# Sus scrofa RPP38 – Ribonuclease P/MRP subunit p38

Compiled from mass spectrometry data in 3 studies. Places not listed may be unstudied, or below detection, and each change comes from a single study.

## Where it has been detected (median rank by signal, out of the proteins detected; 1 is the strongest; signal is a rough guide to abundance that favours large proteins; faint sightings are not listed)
heart left ventricle	#2400 of 3500 (1 study)
pancreatic ductal organoids	#4100 of 8300 (1 study)
longissimus dorsi muscle	#3200 of 5100 (1 study)